**Lacc1 – Laccase domain containing 1 in Rattus norvegicus**

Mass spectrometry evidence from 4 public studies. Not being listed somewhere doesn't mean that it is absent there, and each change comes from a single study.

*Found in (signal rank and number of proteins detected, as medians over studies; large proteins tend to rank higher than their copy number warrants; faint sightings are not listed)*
NR8383 cells: no. 3400 of 6000 (1 study)
trigeminal ganglion: no. 3200 of 4800 (1 study)
cardiomyocytes: no. 3800 of 5500 (1 study)
spinal cord: no. 5000 of 7100 (1 study)